**Homo sapiens BRD10 Uncharacterized bromodomain-containing protein 10 [Q5HYC2]**

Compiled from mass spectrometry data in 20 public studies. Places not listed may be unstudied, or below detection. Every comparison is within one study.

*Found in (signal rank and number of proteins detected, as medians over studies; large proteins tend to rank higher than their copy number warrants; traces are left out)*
colon goblet cells; rank 260 of 6800 (1 study)
transplanted colon organoids; rank 260 of 4700 (1 study)
colon organoids; rank 400 of 7500 (1 study)
epidermal keratinocytes; rank 500 of 3400 (2 studies, 72 to 940)
skull; rank 700 of 5100 (1 study)
A549-ACE2 cells; rank 1000 of 4300 (1 study)
pelvis bone marrow; rank 1200 of 5500 (1 study)
subcutaneous adipose tissue; rank 1000 of 3900 (1 study)
skull bone marrow; rank 1100 of 4300 (1 study)
high-grade glioma; rank 820 of 2300 (1 study)
vertebra; rank 1400 of 5700 (1 study)
valve interstitial cells; rank 1700 of 7600 (1 study)
pelvis; rank 1500 of 5400 (1 study)
vertebra bone marrow; rank 1500 of 5400 (1 study)
A549-ACE2 cells (Homo sapiens with Severe acute respiratory syndrome coronavirus 2); rank 1700 of 4800 (1 study)
A549-ACE2 cells (Homo sapiens with Severe acute respiratory syndrome-related coronavirus); rank 1800 of 4800 (1 study)
aortic smooth muscle cells; rank 2200 of 5300 (1 study)
iPSC-derived cardiac cells; rank 3000 of 6800 (1 study)
esophagus; rank 3200 of 6000 (1 study)
liver metastasis; rank 3500 of 7000 (1 study)

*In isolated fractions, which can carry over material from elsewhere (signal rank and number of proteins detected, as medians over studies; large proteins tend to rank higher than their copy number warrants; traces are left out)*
U2OS cells, nucleus; rank 440 of 3100 (1 study)

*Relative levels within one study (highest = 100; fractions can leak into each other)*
skull 100, vertebra 43, pelvis 37

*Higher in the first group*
differentiated cells vs stem cells [differentiated epithelial cells of human colon organoids grown in vitro vs stem cells of human colon organoids grown in vitro]: 1.6× (n=3)
narciclasine (24 h) vs DMSO [human HMC3 microglial cells]: 1.5× (n=3)
lymphocyte-rich hepatocellular carcinoma vs adjacent normal tissue [formalin-fixed paraffin-embedded liver tissue from patients with hepatocellular carcinoma]: 3.1× (n=13)
co-culture with neural progenitor cells vs spheroids alone [human MCF-7 breast cancer cells FACS-sorted from 3D spheroids]: 2.4× (n=4)

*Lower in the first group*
invasive carcinoma vs FOXJ1-negative epithelium [laser-microdissected epithelial cells from human fallopian tube lesions and high-grade serous carcinoma]: 2.1× (n=6)
iPSC 201B7 vs parental dermal fibroblasts [human induced pluripotent stem cells 201B7 vs human dermal fibroblasts HDF1388 in culture]: quantified only in Fibroblasts (n=3)

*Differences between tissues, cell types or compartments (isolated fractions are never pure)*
skull vs pelvis [Homo sapiens]: 2.4× higher (n=15)
skull vs vertebra [Homo sapiens]: 2× higher (n=15)

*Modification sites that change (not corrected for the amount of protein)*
S1395 phosphorylation (Q5HYC2): 10% serum (10 min) vs untreated [human cardiac myocytes (HCM) in culture]: 3.4× higher (n=4)
S630 phosphorylation (Q5HYC2): copanlisib (24 h) vs vehicle control (24 h) [human pancreatic ductal adenocarcinoma cells]: 2.5× lower (n=3)
S630 phosphorylation (Q5HYC2): copanlisib plus subasumstat (24 h) vs vehicle control (24 h) [human pancreatic ductal adenocarcinoma cells]: 2× lower (n=3)
T599 phosphorylation (Q5HYC2): 10% serum (10 min) vs untreated [human cardiac myocytes (HCM) in culture]: 3.2× lower (n=4)